# Mus musculus Rrm1 – Ribonucleoside-diphosphate reductase large subunit (entries 1 to 191 of 383)

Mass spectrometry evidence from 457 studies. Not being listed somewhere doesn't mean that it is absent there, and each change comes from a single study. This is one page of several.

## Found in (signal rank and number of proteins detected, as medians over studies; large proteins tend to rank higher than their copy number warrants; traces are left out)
γδT17 cells — rank 74 of 6100 (1 study)
blood progenitor cells — rank 190 of 8300 (1 study)
embryo head — rank 210 of 7400 (1 study)
spermatocytes — rank 220 of 7000 (1 study)
retinal progenitor cells — rank 180 of 4700 (1 study)
E0771 cells — rank 220 of 6000 (1 study)
Th2 cells — rank 250 of 7200 (2 studies, 180 to 310)
B16-F10 cells — rank 250 of 7400 (1 study)
MutuDC cells — rank 240 of 6400 (1 study)
somites — rank 270 of 7500 (1 study)
neocortex — rank 230 of 5100 (1 study)
anterior presomitic mesoderm — rank 300 of 7500 (1 study)
activated splenocytes — rank 250 of 5000 (1 study)
posterior presomitic mesoderm — rank 300 of 7400 (1 study)
head — rank 280 of 5800 (1 study)
bone marrow inflammatory monocytes — rank 300 of 6700 (1 study)
preCFU-E bone marrow progenitors — rank 250 of 4400 (1 study)
bone marrow pro/pre-B cells — rank 260 of 4200 (1 study)
ML-1 cells — rank 340 of 7000 (1 study)
spermatogonia — rank 350 of 5900 (2 studies, 310 to 380)
MH22a cells — rank 380 of 6300 (1 study)
Hoxb8-FL cells — rank 260 of 2600 (1 study)
preMegE bone marrow progenitors — rank 330 of 4200 (1 study)
gastruloids — rank 380 of 5000 (1 study)
lineage-negative bone marrow cells — rank 340 of 4000 (1 study)
thymus — rank 490 of 7800 (3 studies, 340 to 760)
reticulocytes — rank 250 of 2000 (1 study)
Hoxb8 progenitor cells — rank 390 of 4800 (1 study)
cytotoxic T cells — rank 470 of 6600 (5 studies, 310 to 640)
CT26 cells — rank 280 of 2100 (1 study)
immortalized macrophages — rank 440 of 4900 (1 study)
T cells — rank 510 of 6100 (3 studies, 150 to 1200)
embryonic stem cells — rank 460 of 4900 (26 studies, middle half 380 to 940)
tail tendon — rank 320 of 2300 (1 study)
lymph node T cells — rank 560 of 7000 (1 study)
pre-B cells — rank 370 of 3000 (2 studies, 220 to 520)
T-cell blasts — rank 440 of 4100 (1 study)
spinal cord neural stem cells — rank 520 of 5400 (1 study)
neuroblastoma tumor — rank 650 of 8200 (2 studies, 640 to 650)
fetal liver HSPCs — rank 440 of 3800 (1 study)
bone marrow monocytes — rank 480 of 4100 (1 study)
Ba/F3 cells — rank 540 of 4900 (3 studies, 200 to 790)
NSC-34 cells — rank 610 of 6300 (1 study)
hematopoietic progenitor cells — rank 630 of 6600 (1 study)
lung adenocarcinoma cells — rank 590 of 5500 (1 study)
MEF cells — rank 580 of 5100 (1 study)
pancreatic epithelial cells — rank 600 of 5400 (1 study)
muscle satellite cells — rank 430 of 2700 (1 study)
CD8+ T cells — rank 670 of 6500 (15 studies, middle half 400 to 1300)
CLU177 cells — rank 540 of 4100 (1 study)
RAW264.7 cells (Mus musculus with Streptococcus suis) — rank 460 of 2800 (1 study)
leukemia stem cells — rank 690 of 6100 (2 studies, 530 to 850)
BMA3.1A7 cells — rank 660 of 5500 (1 study)
IMG microglial cells — rank 780 of 7700 (2 studies, 720 to 840)
bone marrow — rank 590 of 4400 (4 studies, 340 to 630)
cardiac outflow tract — rank 720 of 6200 (1 study)
N9 microglia — rank 730 of 6300 (1 study)
activated T cells — rank 440 of 2300 (1 study)
CD4+ T cells — rank 770 of 7100 (7 studies, 300 to 2700)
pluripotent stem cells — rank 770 of 7000 (1 study)
Th17 cells — rank 640 of 4600 (2 studies, 620 to 660)
fibroblasts — rank 760 of 6400 (2 studies, 480 to 1000)
spinal cord stem cell cultures — rank 690 of 4900 (1 study)
BV-2 cells — rank 780 of 6100 (4 studies, 670 to 960)
neural progenitor cells — rank 490 of 2400 (3 studies, 340 to 840)
activated CD4+ T cells — rank 700 of 4600 (2 studies, 420 to 980)
colon epithelial cells — rank 870 of 6800 (3 studies, 790 to 2300)
AML cells — rank 800 of 5600 (1 study)
lung fibroblasts — rank 910 of 7100 (1 study)
CGR8 cells — rank 840 of 6000 (1 study)
NIH-3T3 cells — rank 710 of 4300 (9 studies, middle half 510 to 1100)
intestinal epithelial cells — rank 960 of 7300 (1 study)
bone marrow stromal cells — rank 330 of 800 (1 study)
neural stem cells — rank 740 of 4000 (3 studies, 270 to 870)
hematopoietic stem cells — rank 810 of 4900 (2 studies, 390 to 1200)
LSK hematopoietic stem and progenitor cells — rank 480 of 1500 (1 study)
embryonic fibroblasts — rank 900 of 5300 (24 studies, middle half 580 to 1600)
blastocyst — rank 810 of 4200 (5 studies, 540 to 2500)
pericytes — rank 900 of 5000 (1 study)
immortalized bone marrow-derived macrophages — rank 940 of 5100 (3 studies, 470 to 1200)
colon (Mus musculus with Citrobacter rodentium) — rank 920 of 4700 (1 study)
forearm bone — rank 1100 of 6400 (1 study)
lung tumor-derived cells — rank 570 of 1800 (1 study)
Pfa1 embryonic fibroblasts — rank 600 of 1900 (1 study)
embryonic cerebral cortex — rank 1100 of 6200 (2 studies, 650 to 1500)
femur — rank 1100 of 6200 (1 study)
pelvis — rank 1100 of 6100 (1 study)
iKras PDAC cells — rank 1000 of 5100 (1 study)
orthotopic ovarian tumor — rank 440 of 930 (1 study)
back skin — rank 880 of 3600 (1 study)
MPC3 cells — rank 740 of 2500 (1 study)
cortical neurons (Mus musculus with West Nile virus) — rank 1000 of 4800 (1 study)
activated B cells — rank 1300 of 7800 (2 studies, 900 to 1700)
bone marrow-derived macrophages — rank 1200 of 6100 (9 studies, middle half 780 to 2600)
cortical astrocytes — rank 1200 of 6500 (1 study)
calvaria — rank 1000 of 4600 (1 study)
Pfa1 cells — rank 980 of 4100 (1 study)
kidney medullary cells — rank 1000 of 4200 (1 study)
Hoxb8-derived neutrophils — rank 970 of 3900 (1 study)
B16 cells — rank 1200 of 5600 (1 study)
bone marrow neutrophils — rank 960 of 3700 (4 studies, 280 to 2000)
small cell lung cancer cells — rank 1200 of 5700 (1 study)
pancreatic cancer organoids — rank 1100 of 5100 (1 study)
lymph node fibroblastic reticular cells — rank 850 of 2800 (1 study)
8-cell embryo — rank 1000 of 3900 (2 studies, 850 to 1200)
gastric epithelial cells — rank 1100 of 4400 (1 study)
spleen — rank 1400 of 6600 (11 studies, middle half 480 to 1600)
embryo — rank 1200 of 5400 (2 studies, 320 to 2200)
J774A.1 cells — rank 1400 of 5900 (1 study)
cortical cultures — rank 1200 of 4200 (1 study)
round spermatids — rank 1400 of 6100 (2 studies, 1300 to 1500)
tenocytes — rank 1400 of 6200 (1 study)
C2C12 cells — rank 1500 of 6100 (2 studies, 1100 to 1800)
forepaw — rank 1100 of 3500 (1 study)
B cells — rank 1600 of 6800 (2 studies, 390 to 2800)
MII oocytes — rank 1400 of 5200 (3 studies, 1400 to 1700)
granulosa cells — rank 1100 of 3200 (1 study)
lung tumor — rank 1400 of 5000 (2 studies, 460 to 2300)
Hepa 1-6 cells — rank 1600 of 6100 (2 studies, 1300 to 1800)
NCU10K cells — rank 1200 of 3600 (1 study)
monocytic MDSCs — rank 880 of 1900 (1 study)
late 2-cell embryo — rank 1500 of 5200 (2 studies)
MIN6 cells — rank 1600 of 5600 (2 studies, 1300 to 1800)
4-cell embryo — rank 1200 of 3600 (2 studies, 1200 to 1300)
preosteoclasts — rank 1500 of 5600 (1 study)
bEnd.3 cells — rank 1600 of 5300 (2 studies, 1400 to 1700)
full-grown oocytes — rank 1300 of 3800 (2 studies, 1000 to 1600)
primary myoblasts — rank 1600 of 5000 (2 studies, 1500 to 1700)
osteoclasts — rank 1300 of 3400 (1 study)
skin fibroblasts — rank 1600 of 5400 (1 study)
Neuro-2a cells — rank 1600 of 5200 (4 studies, 1200 to 2100)
diaphragm — rank 1800 of 6100 (1 study)
testis — rank 1700 of 5500 (8 studies, middle half 770 to 1900)
lens — rank 1300 of 3100 (2 studies, 900 to 1600)
spleen T cells — rank 1300 of 3300 (1 study)
jejunum — rank 1900 of 6700 (2 studies, 1300 to 2500)
2-cell embryo — rank 1100 of 2200 (1 study)
late 1-cell embryo — rank 1700 of 5200 (2 studies)
mammary tumor cells — rank 1200 of 2800 (2 studies, 720 to 1800)
ovary — rank 2000 of 6900 (2 studies, 1600 to 2300)
morula — rank 1200 of 2400 (4 studies, 760 to 1400)
LLC cells — rank 1800 of 5500 (1 study)
oocytes — rank 1500 of 3600 (4 studies, 1200 to 1800)
RAW264.7 cells — rank 1800 of 5300 (3 studies, 1300 to 1800)
lung — rank 2000 of 6500 (12 studies, middle half 1900 to 3200)
Hoxb8-derived macrophages — rank 1800 of 5100 (2 studies, 1700 to 1900)
bone marrow-derived dendritic cells — rank 1400 of 3200 (1 study)
spinal cord macrophages — rank 2300 of 8400 (1 study)
oocytes and preimplantation embryos — rank 1300 of 2600 (1 study)
colon — rank 1900 of 5700 (6 studies, 1000 to 2400)
paw skin — rank 2100 of 6900 (2 studies, 1800 to 2500)
podocytes — rank 2200 of 7400 (1 study)
blood plasma — rank 1300 of 2400 (1 study)
induced regulatory T cells — rank 1600 of 3800 (1 study)
intestinal organoids — rank 1800 of 4600 (3 studies, 1100 to 1800)
3T3-L1 adipocytes — rank 1400 of 3000 (1 study)
AML12 cells — rank 1700 of 4100 (3 studies, 1300 to 2200)
cortical neurons — rank 2000 of 5800 (6 studies, 1100 to 5200)
lung neutrophils — rank 1800 of 4200 (1 study)
cortical cultures (Mus musculus with Human alphaherpesvirus 1) — rank 1800 of 4100 (1 study)
hepatoma cells — rank 2600 of 8600 (1 study)
GT1-7 cells — rank 1700 of 3700 (1 study)
1-cell embryo — rank 1400 of 2500 (1 study)
mini-oocytes — rank 2300 of 6000 (1 study)
skeletal muscle — rank 2100 of 4600 (5 studies, 1600 to 3000)
natural killer cells — rank 2000 of 4600 (2 studies, 1500 to 2500)
mIMCD-3 cells — rank 2200 of 5100 (2 studies, 1200 to 3100)
reprogrammed hepatocytes — rank 1900 of 3800 (1 study)
liver endothelial cells — rank 1900 of 4100 (1 study)
muscle stem cells — rank 2300 of 5900 (2 studies, 1800 to 2900)
stomach — rank 2700 of 7700 (3 studies, 2100 to 3600)
small intestine epithelium — rank 2100 of 4200 (2 studies, 1800 to 2300)
cardiac endothelial cells — rank 1500 of 2100 (1 study)
colon epithelium (Mus musculus with Citrobacter rodentium) — rank 2600 of 6300 (1 study)
ileum — rank 2500 of 6100 (1 study)
tibialis anterior muscle — rank 1600 of 2400 (2 studies, 1400 to 1800)
spleen B cells — rank 2500 of 5900 (2 studies, 2500 to 2600)
synovial fluid cells — rank 1900 of 3100 (1 study)
blood myeloid cells — rank 2600 of 6000 (1 study)
LM3 cells — rank 2600 of 5800 (1 study)
heart — rank 2400 of 4800 (7 studies, 850 to 3300)
KPK cells — rank 2100 of 3700 (1 study)
intestine — rank 3100 of 7600 (3 studies, 2900 to 3900)
primary neurons — rank 3500 of 9200 (1 study)
pancreas — rank 3200 of 7400 (2 studies, 2300 to 4100)
gonadal white adipocytes — rank 3200 of 7600 (1 study)
C2C12 myotubes — rank 2800 of 5400 (2 studies, 1600 to 3900)
liver — rank 3000 of 6300 (28 studies, middle half 2300 to 3300)
brown adipose tissue — rank 3000 of 6100 (3 studies, 2200 to 3400)
naive CD4+ T cells — rank 2600 of 4500 (1 study)
macrophages — rank 2900 of 5500 (2 studies, 2500 to 3400)